## Proximity labelling around p62/SQSTM1 in human RPE1 cells: miniTurbo-mCherry-p62 versus mCherry-p62 without the biotin ligase

Human hTERT-immortalized retinal pigment epithelial (RPE1) cells stably expressing mCherry-tagged p62, either fused to the small biotin ligase miniTurbo or without it, were given biotin for two hours. Biotinylated proteins were then captured on streptavidin beads and identified by mass spectrometry. p62 (SQSTM1) is a selective autophagy receptor that binds ubiquitinated cargo and LC3 and assembles into filaments and condensates. miniTurbo tags proteins within roughly 10 nanometres of the bait, so proteins enriched over the ligase-free control mark the neighbourhood of p62 in the cell.

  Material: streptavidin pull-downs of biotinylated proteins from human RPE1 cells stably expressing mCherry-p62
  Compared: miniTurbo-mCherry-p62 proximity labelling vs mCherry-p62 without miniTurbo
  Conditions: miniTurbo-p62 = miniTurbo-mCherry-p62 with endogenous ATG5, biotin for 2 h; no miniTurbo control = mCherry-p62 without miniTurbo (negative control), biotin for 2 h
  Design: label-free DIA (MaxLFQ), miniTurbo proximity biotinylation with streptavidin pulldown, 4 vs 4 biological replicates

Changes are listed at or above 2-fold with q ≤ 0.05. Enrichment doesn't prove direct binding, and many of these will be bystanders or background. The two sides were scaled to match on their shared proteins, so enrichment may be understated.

Of 3993 proteins compared, 219 were enriched.

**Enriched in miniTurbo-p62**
SRSF1 (Serine/arginine-rich splicing factor 1) [Q07955]: 12×, 4/4 agree; SRSF6 (Serine/arginine-rich splicing factor 6) [Q13247]: 9.5×, 4/4 agree; SQSTM1 (Sequestosome-1) [Q13501]: 7.1×, 4/4 agree; SRSF7 (Serine/arginine-rich splicing factor 7) [Q16629]: 6.1×, 4/4 agree; CIT (Citron Rho-interacting kinase) [O14578]: 5.8×, 4/4 agree; MT2A (Metallothionein-2) [P02795]: 5.8×, 4/4 agree; SRSF3 (Serine/arginine-rich splicing factor 3) [P84103]: 5.3×, 4/4 agree; TMEM160 (Transmembrane protein 160) [Q9NX00]: 5.2×, 4/4 agree; AHNAK (Neuroblast differentiation-associated protein AHNAK) [Q09666]: 5×, 4/4 agree; FAM83D (Protein FAM83D) [Q9H4H8]: 4.7×, 4/4 agree; SRRM2 (Serine/arginine repetitive matrix protein 2) [Q9UQ35]: 4.7×, 4/4 agree; ANKRD11 (Ankyrin repeat domain-containing protein 11) [Q6UB99]: 4.6×, 4/4 agree; CHD9 (Chromodomain-helicase-DNA-binding protein 9) [Q3L8U1]: 4.5×, 4/4 agree; SRRM1 (Serine/arginine repetitive matrix protein 1) [Q8IYB3]: 4.5×, 4/4 agree; SETD1A (Histone-lysine N-methyltransferase SETD1A) [O15047]: 4.4×, 4/4 agree; KEAP1 (Kelch-like ECH-associated protein 1) [Q14145]: 4.4×, 4/4 agree; NUP210 (Nuclear pore membrane glycoprotein 210) [Q8TEM1]: 4.3×, 4/4 agree.
AKAP9 (A-kinase anchor protein 9) [Q99996]: 4.3×, 4/4 agree; AP3B1 (AP-3 complex subunit beta-1) [O00203]: 4.3×, 4/4 agree; UBR5 (E3 ubiquitin-protein ligase UBR5) [O95071]: 4.2×, 4/4 agree; DDX20 (Probable ATP-dependent RNA helicase DDX20) [Q9UHI6]: 4.2×, 4/4 agree; CENPF (Centromere protein F) [P49454]: 4.2×, 4/4 agree; RACGAP1 (Rac GTPase-activating protein 1) [Q9H0H5]: 4.2×, 4/4 agree; RAD50 (DNA repair protein RAD50) [Q92878]: 4.2×, 4/4 agree; OSBPL3 (Oxysterol-binding protein-related protein 3) [Q9H4L5]: 4.1×, 4/4 agree; AASS (Alpha-aminoadipic semialdehyde synthase, mitochondrial) [Q9UDR5]: 4×, 4/4 agree; UACA (Uveal autoantigen with coiled-coil domains and ankyrin repeats) [Q9BZF9]: 4×, 4/4 agree; ATRX (Transcriptional regulator ATRX) [P46100]: 4×, 4/4 agree; PGAM5 (Serine/threonine-protein phosphatase PGAM5, mitochondrial) [A0A994J4Y8]: 3.9×, 4/4 agree; CENPE (Centromere-associated protein E) [Q02224]: 3.9×, 4/4 agree; RBBP6 (E3 ubiquitin-protein ligase RBBP6) [Q7Z6E9]: 3.8×, 4/4 agree; PAXIP1 (PAX-interacting protein 1) [Q6ZW49]: 3.7×, 3/3 agree; EIF4B (Eukaryotic translation initiation factor 4B) [P23588]: 3.7×, 4/4 agree; KIF20B (Kinesin-like protein KIF20B) [Q96Q89]: 3.7×, 4/4 agree.
KIF23 (Kinesin-like protein) [A0A7I2V5Y5]: 3.7×, 4/4 agree; NFAT5 (Nuclear factor of activated T-cells 5) [O94916]: 3.6×, 4/4 agree; CHD8 (Chromodomain-helicase-DNA-binding protein 8) [Q9HCK8]: 3.6×, 4/4 agree; RBM25 (RNA-binding protein 25) [P49756]: 3.6×, 4/4 agree; PKP2 (Plakophilin-2) [Q99959]: 3.6×, 4/4 agree; TAF15 (TATA-binding protein-associated factor 2N) [Q92804]: 3.5×, 4/4 agree; GPATCH8 (G patch domain-containing protein 8) [Q9UKJ3]: 3.5×, 4/4 agree; DCAF1 (DDB1- and CUL4-associated factor 1) [Q9Y4B6]: 3.4×, 4/4 agree; NEK1 (Serine/threonine-protein kinase Nek1) [Q96PY6]: 3.4×, 2/2 agree; GEMIN4 (Gem nuclear organelle associated protein 4) [I3L2C7]: 3.3×, 4/4 agree; SRSF4 (Serine/arginine-rich splicing factor 4) [Q08170]: 3.3×, 4/4 agree; RIOK2 (Serine/threonine-protein kinase RIO2) [Q9BVS4]: 3.3×, 4/4 agree; AHNAK2 (Protein AHNAK2) [Q8IVF2]: 3.3×, 4/4 agree; BCLAF1 (BCL2 associated transcription factor 1) [E9PK91]: 3.3×, 4/4 agree; CTR9 (RNA polymerase-associated protein CTR9 homolog) [Q6PD62]: 3.3×, 4/4 agree; TPX2 (Targeting protein for Xklp2) [Q9ULW0]: 3.3×, 4/4 agree; PCM1 (Pericentriolar material 1) [H0YBA1]: 3.2×, 4/4 agree.
SMN1 (Survival motor neuron protein) [Q16637]: 3.2×, 4/4 agree; ARID4B (AT-rich interactive domain-containing protein 4B) [Q4LE39]: 3.2×, 4/4 agree; KANK1 (KN motif and ankyrin repeat domain-containing protein 1) [Q14678]: 3.2×, 4/4 agree; NKTR (NK-tumor recognition protein) [P30414]: 3.2×, 4/4 agree; CCDC88A (Girdin) [Q3V6T2]: 3.2×, 4/4 agree; GOLGB1 (Golgin B1) [E7EU81]: 3.1×, 4/4 agree; SMC4 (Structural maintenance of chromosomes protein 4) [Q9NTJ3]: 3.1×, 4/4 agree; PRPF40A (Pre-mRNA-processing factor 40 homolog A) [O75400]: 3.1×, 4/4 agree; GREM1 (Gremlin-1) [O60565]: 3.1×, 4/4 agree; DSP (Desmoplakin) [P15924]: 3.1×, 4/4 agree; CCNL1 (Cyclin-L1) [Q9UK58]: 3.1×, 4/4 agree; KRT18 (Keratin, type I cytoskeletal 18) [P05783]: 3.1×, 4/4 agree; TRA2A (Transformer-2 protein homolog alpha) [Q13595]: 3×, 4/4 agree; SMC2 (Structural maintenance of chromosomes protein 2) [O95347]: 3×, 4/4 agree; FASTKD5 (FAST kinase domain-containing protein 5, mitochondrial) [Q7L8L6]: 3×, 4/4 agree; KRT8 (Keratin, type II cytoskeletal 8) [P05787]: 3×, 4/4 agree; MEST (Mesoderm-specific transcript homolog protein) [Q5EB52]: 3×, 4/4 agree.
TBC1D10B (TBC1 domain family member 10B) [Q4KMP7]: 3×, 4/4 agree; THRAP3 (Thyroid hormone receptor-associated protein 3) [Q9Y2W1]: 3×, 4/4 agree; RSRC2 (Arginine/serine-rich coiled-coil protein 2) [Q7L4I2]: 3×, 4/4 agree; CCNT1 (Cyclin-T1) [O60563]: 2.9×, 4/4 agree; AKAP11 (A-kinase anchor protein 11) [Q9UKA4]: 2.9×, 4/4 agree; IWS1 (Protein IWS1 homolog) [Q96ST2]: 2.9×, 4/4 agree; USP34 (Ubiquitin carboxyl-terminal hydrolase 34) [Q70CQ2]: 2.9×, 4/4 agree; SRSF9 (Serine/arginine-rich splicing factor 9) [Q13242]: 2.9×, 4/4 agree; ROCK2 (Rho-associated protein kinase 2) [O75116]: 2.9×, 4/4 agree; CD59 (CD59 glycoprotein) [P13987]: 2.9×, 4/4 agree; SYNRG (Synergin gamma) [Q9UMZ2]: 2.9×, 4/4 agree; NUMA1 (Nuclear mitotic apparatus protein 1) [Q14980]: 2.9×, 4/4 agree; MME (Neprilysin) [P08473]: 2.8×, 4/4 agree; LUC7L2 (Putative RNA-binding protein Luc7-like 2) [Q9Y383]: 2.8×, 4/4 agree; ZMYND8 (Zinc finger MYND-type containing 8) [H7C4X9]: 2.8×, 4/4 agree; TRAPPC2L (Trafficking protein particle complex subunit 2-like protein) [Q9UL33]: 2.8×, 4/4 agree; ROCK1 (Rho-associated protein kinase 1) [Q13464]: 2.7×, 4/4 agree.
AIMP1 (Aminoacyl tRNA synthase complex-interacting multifunctional protein 1) [Q12904]: 2.7×, 4/4 agree; RPL22 (Large ribosomal subunit protein eL22) [P35268]: 2.7×, 4/4 agree; KIF14 (Kinesin-like protein KIF14) [Q15058]: 2.7×, 4/4 agree; IFI16 (Gamma-interferon-inducible protein 16) [Q16666]: 2.7×, 4/4 agree; AURKA (Aurora kinase A) [O14965]: 2.7×, 4/4 agree; PPIG (Peptidyl-prolyl cis-trans isomerase G) [Q13427]: 2.7×, 4/4 agree; SRSF11 (Serine/arginine-rich splicing factor 11) [Q05519]: 2.7×, 4/4 agree; PRNP (Major prion protein) [P04156]: 2.7×, 4/4 agree; SCAF11 (Protein SCAF11) [Q99590]: 2.7×, 4/4 agree; ARHGEF28 (Rho guanine nucleotide exchange factor 28) [Q8N1W1]: 2.7×, 4/4 agree; PELP1 (Proline-, glutamic acid- and leucine-rich protein 1) [Q8IZL8]: 2.7×, 4/4 agree; CNOT2 (CCR4-NOT transcription complex subunit 2) [Q9NZN8]: 2.7×, 4/4 agree; NAF1 (H/ACA ribonucleoprotein complex non-core subunit NAF1) [Q96HR8]: 2.6×, 4/4 agree; CDK13 (Cyclin dependent kinase 13) [A0A2R8Y7W5]: 2.6×, 4/4 agree; DCTN1 (Dynactin subunit 1) [E7EX90]: 2.6×, 4/4 agree; CDK17 (Cyclin-dependent kinase 17) [Q00537]: 2.6×, 4/4 agree; CLK3 (Dual specificity protein kinase CLK3) [P49761]: 2.6×, 4/4 agree.
FGD4 (FYVE, RhoGEF and PH domain-containing protein 4) [Q96M96]: 2.6×, 4/4 agree; IRAK1 (Interleukin-1 receptor-associated kinase 1) [P51617]: 2.6×, 3/3 agree; ABCD3 (ATP-binding cassette sub-family D member 3) [P28288]: 2.6×, 4/4 agree; AFF4 (AF4/FMR2 family member 4) [Q9UHB7]: 2.6×, 4/4 agree; RTF1 (RNA polymerase-associated protein RTF1 homolog) [Q92541]: 2.6×, 4/4 agree; PLEKHA5 (Pleckstrin homology domain-containing family A member 5) [Q9HAU0]: 2.6×, 4/4 agree; MOXD1 (DBH-like monooxygenase protein 1) [Q6UVY6]: 2.6×, 4/4 agree; COL12A1 (Collagen alpha-1(XII) chain) [Q99715]: 2.5×, 4/4 agree; CDK11B (Cyclin-dependent kinase 11B) [P21127]: 2.5×, 4/4 agree; CLN6 (Ceroid-lipofuscinosis neuronal protein 6) [Q9NWW5]: 2.5×, 3/3 agree; TAOK3 (Serine/threonine-protein kinase TAO3) [Q9H2K8]: 2.5×, 4/4 agree; LUC7L (Putative RNA-binding protein Luc7-like 1) [Q9NQ29]: 2.5×, 4/4 agree; KIF15 (Kinesin-like protein KIF15) [Q9NS87]: 2.5×, 4/4 agree; DDB2 (DNA damage-binding protein 2) [Q92466]: 2.5×, 4/4 agree; NOM1 (Nucleolar MIF4G domain-containing protein 1) [Q5C9Z4]: 2.5×, 4/4 agree; CHD1 (Chromodomain-helicase-DNA-binding protein 1) [O14646]: 2.5×, 4/4 agree; SREK1 (Splicing regulatory glutamine/lysine-rich protein 1) [Q8WXA9]: 2.5×, 4/4 agree.
AIMP2 (Aminoacyl tRNA synthase complex-interacting multifunctional protein 2) [Q13155]: 2.5×, 4/4 agree; ELL (RNA polymerase II elongation factor ELL) [P55199]: 2.5×, 4/4 agree; KMT2A (Histone-lysine N-methyltransferase 2A) [Q03164]: 2.5×, 4/4 agree; DHCR7 (7-dehydrocholesterol reductase) [Q9UBM7]: 2.5×, 4/4 agree; CTTN (Src substrate cortactin) [Q14247]: 2.5×, 4/4 agree; GOLGA4 (Golgin A4) [A0A8V8TQI6]: 2.5×, 4/4 agree; CEP350 (Centrosome-associated protein 350) [Q5VT06]: 2.4×, 3/3 agree; PHRF1 (PHD and RING finger domain-containing protein 1) [Q9P1Y6]: 2.4×, 4/4 agree; PYCR3 (Pyrroline-5-carboxylate reductase 3) [Q53H96]: 2.4×, 4/4 agree; DCAF5 (DDB1- and CUL4-associated factor 5) [Q96JK2]: 2.4×, 4/4 agree; SYNPO (Synaptopodin) [Q8N3V7]: 2.4×, 4/4 agree; SLC25A22 (Mitochondrial glutamate carrier 1) [Q9H936]: 2.4×, 4/4 agree; PHLDA1 (Pleckstrin homology-like domain family A member 1) [Q8WV24]: 2.4×, 4/4 agree; NCAPH (Condensin complex subunit 2) [Q15003]: 2.4×, 4/4 agree; DDX55 (ATP-dependent RNA helicase DDX55) [Q8NHQ9]: 2.4×, 3/3 agree; LUC7L3 (Luc7-like protein 3) [O95232]: 2.4×, 4/4 agree; CEP55 (Centrosomal protein of 55 kDa) [Q53EZ4]: 2.4×, 4/4 agree.
PKP4 (Plakophilin-4) [Q99569]: 2.3×, 4/4 agree; CEP152 (Centrosomal protein of 152 kDa) [O94986]: 2.3×, 3/3 agree; SBNO1 (Protein strawberry notch homolog 1) [A3KN83]: 2.3×, 4/4 agree; JMJD6 (Bifunctional arginine demethylase and lysyl-hydroxylase JMJD6) [Q6NYC1]: 2.3×, 4/4 agree; WNK1 (Serine/threonine-protein kinase WNK1) [Q9H4A3]: 2.3×, 4/4 agree; SHPK (Sedoheptulokinase) [Q9UHJ6]: 2.3×, 4/4 agree; SRSF2 (Serine/arginine-rich splicing factor 2) [Q01130]: 2.3×, 4/4 agree; PRRC2C (Proline rich coiled-coil 2C) [E7EPN9]: 2.3×, 4/4 agree; EPRS1 (Bifunctional glutamate/proline--tRNA ligase) [P07814]: 2.3×, 4/4 agree; SMG5 (Nonsense-mediated mRNA decay factor SMG5) [Q9UPR3]: 2.3×, 3/3 agree; BOD1L1 (Biorientation of chromosomes in cell division protein 1-like 1) [Q8NFC6]: 2.3×, 4/4 agree; SMC1A (Structural maintenance of chromosomes protein 1A) [Q14683]: 2.3×, 4/4 agree; CDK12 (Cyclin-dependent kinase 12) [Q9NYV4]: 2.3×, 4/4 agree; COBLL1 (Cordon-bleu protein-like 1) [Q53SF7]: 2.3×, 4/4 agree; CEP44 (Centrosomal protein of 44 kDa) [Q9C0F1]: 2.3×, 4/4 agree; TNRC18 (Trinucleotide repeat-containing gene 18 protein) [O15417]: 2.3×, 4/4 agree; MAP1B (Microtubule-associated protein 1B) [P46821]: 2.3×, 4/4 agree.
STOM (Stomatin) [P27105]: 2.3×, 4/4 agree; BTBD2 (BTB/POZ domain-containing protein 2) [Q9BX70]: 2.3×, 4/4 agree; EPB41 (Protein 4.1) [P11171]: 2.3×, 4/4 agree; BRD2 (Bromodomain-containing protein 2) [P25440]: 2.3×, 4/4 agree; ZYX (Zyxin) [Q15942]: 2.3×, 4/4 agree; FADS2 (Acyl-CoA 6-desaturase) [O95864]: 2.3×, 4/4 agree; SLC25A29 (Mitochondrial basic amino acids transporter) [Q8N8R3]: 2.2×, 4/4 agree; DBT (Lipoamide acyltransferase component of branched-chain alpha-keto acid dehydrogenase complex, mitochondrial) [P11182]: 2.2×, 4/4 agree; RPL9 (Large ribosomal subunit protein uL6) [P32969]: 2.2×, 4/4 agree; JAK1 (Tyrosine-protein kinase JAK1) [P23458]: 2.2×, 3/3 agree; PIGU (GPI-anchor transamidase component PIGU) [Q9H490]: 2.2×, 4/4 agree; PAF1 (RNA polymerase II-associated factor 1 homolog) [Q8N7H5]: 2.2×, 4/4 agree; RARS1 (Arginine--tRNA ligase, cytoplasmic) [P54136]: 2.2×, 4/4 agree; CKAP2 (Cytoskeleton-associated protein 2) [Q8WWK9]: 2.2×, 4/4 agree; HMMR (Hyaluronan mediated motility receptor) [O75330]: 2.2×, 4/4 agree; ERBIN (Erbin) [Q96RT1]: 2.2×, 4/4 agree; WDR5 (WD repeat-containing protein 5) [P61964]: 2.2×, 4/4 agree.
CLIP1 (CAP-Gly domain-containing linker protein 1) [P30622]: 2.2×, 4/4 agree; CAST (Calpastatin) [A0A6Q8PH20]: 2.2×, 4/4 agree; TAOK1 (Serine/threonine-protein kinase TAO1) [Q7L7X3]: 2.2×, 4/4 agree; ZC3H18 (Zinc finger CCCH-type containing 18) [E7ERS3]: 2.2×, 4/4 agree; SMARCAD1 (SWI/SNF-related matrix-associated actin-dependent regulator of chromatin subfamily A containing DEAD/H box 1) [Q9H4L7]: 2.2×, 4/4 agree; CTU2 (Cytoplasmic tRNA 2-thiolation protein 2) [Q2VPK5]: 2.2×, 3/3 agree; PEAK1 (Inactive tyrosine-protein kinase PEAK1) [Q9H792]: 2.2×, 4/4 agree; DVL2 (Segment polarity protein dishevelled homolog DVL-2) [O14641]: 2.2×, 3/3 agree; AKAP17A (A-kinase anchor protein 17A) [Q02040]: 2.2×, 4/4 agree; IARS1 (Isoleucine--tRNA ligase, cytoplasmic) [P41252]: 2.2×, 4/4 agree; FMN2 (Formin-2) [Q9NZ56]: 2.2×, 4/4 agree; DNAJA3 (DnaJ homolog subfamily A member 3, mitochondrial) [Q96EY1]: 2.2×, 4/4 agree; SMC3 (Structural maintenance of chromosomes protein 3) [Q9UQE7]: 2.2×, 4/4 agree; ERC1 (ELKS/Rab6-interacting/CAST family member 1) [Q8IUD2]: 2.2×, 4/4 agree; PRPF38B (Pre-mRNA-splicing factor 38B) [Q5VTL8]: 2.2×, 4/4 agree; TIGAR (Fructose-2,6-bisphosphatase TIGAR) [Q9NQ88]: 2.1×, 4/4 agree; DNMBP (Dynamin-binding protein) [Q6XZF7]: 2.1×, 4/4 agree.
CEP250 (Centrosome-associated protein CEP250) [Q9BV73]: 2.1×, 4/4 agree; EPB41L2 (Erythrocyte membrane protein band 4.1 like 2) [A0A994J5B1]: 2.1×, 4/4 agree; NUP58 (Nucleoporin p58/p45) [Q9BVL2]: 2.1×, 4/4 agree; ELP4 (Elongator complex protein 4) [Q96EB1]: 2.1×, 3/3 agree; FLNC (Filamin-C) [Q14315]: 2.1×, 4/4 agree; POLD3 (DNA polymerase delta subunit 3) [Q15054]: 2.1×, 4/4 agree; RELN (Reelin) [P78509]: 2.1×, 4/4 agree; ANKHD1 (Ankyrin repeat and KH domain-containing protein 1) [Q8IWZ3]: 2.1×, 4/4 agree; PRSS23 (Serine protease 23) [O95084]: 2.1×, 4/4 agree; MAP1LC3B2 (Microtubule-associated protein 1 light chain 3 beta 2) [A6NCE7]: 2.1×, 4/4 agree; TNS3 (Tensin-3) [Q68CZ2]: 2.1×, 4/4 agree; STARD13 (StAR-related lipid transfer protein 13) [Q9Y3M8]: 2.1×, 4/4 agree; CHD2 (Chromodomain-helicase-DNA-binding protein 2) [O14647]: 2.1×, 4/4 agree; DHFR (Dihydrofolate reductase) [P00374]: 2.1×, 4/4 agree; PTPN14 (Tyrosine-protein phosphatase non-receptor type 14) [Q15678]: 2.1×, 4/4 agree; LARP1 (La-related protein 1) [Q6PKG0]: 2.1×, 4/4 agree; PHLDB2 (Pleckstrin homology-like domain family B member 2) [Q86SQ0]: 2.1×, 4/4 agree.
PPFIA1 (Liprin-alpha-1) [Q13136]: 2.1×, 4/4 agree; SMCHD1 (Structural maintenance of chromosomes flexible hinge domain-containing protein 1) [A6NHR9]: 2.1×, 4/4 agree; SUCO (SUN domain-containing ossification factor) [Q9UBS9]: 2×, 3/3 agree; CHERP (Calcium homeostasis endoplasmic reticulum protein) [Q8IWX8]: 2×, 4/4 agree; RICTOR (Rapamycin-insensitive companion of mTOR) [Q6R327]: 2×, 3/3 agree; SLC25A10 (Mitochondrial dicarboxylate carrier) [Q9UBX3]: 2×, 4/4 agree; FAM120C (Constitutive coactivator of PPAR-gamma-like protein 2) [Q9NX05]: 2×, 4/4 agree; RBM33 (RNA-binding protein 33) [Q96EV2]: 2×, 4/4 agree; SETDB1 (Histone-lysine N-methyltransferase SETDB1) [Q15047]: 2×, 4/4 agree; PDE4DIP (Phosphodiesterase 4D interacting protein) [E9PQG4]: 2×, 3/3 agree; UBAC2 (Ubiquitin-associated domain-containing protein 2) [Q8NBM4]: 2×, 4/4 agree; ABCF2 (ATP-binding cassette sub-family F member 2) [Q9UG63]: 2×, 4/4 agree; LTV1 (Protein LTV1 homolog) [Q96GA3]: 2×, 4/4 agree; MYO10 (Unconventional myosin-X) [Q9HD67]: 2×, 4/4 agree; GNB1L (Guanine nucleotide-binding protein subunit beta-like protein 1) [Q9BYB4]: 2×, 3/3 agree.

KEAP1, a well-established p62 binding partner in the KEAP1–NRF2 stress pathway, is among the enriched proteins. Several serine/arginine-rich splicing factors (SRSF1, SRSF3, SRSF6, SRSF7, SRSF9) and SRRM1/SRRM2, which are components of nuclear speckles, are also prominent, in line with p62 shuttling into the nucleus. SQSTM1 itself ranks high because the ligase is fused to it and labels the bait.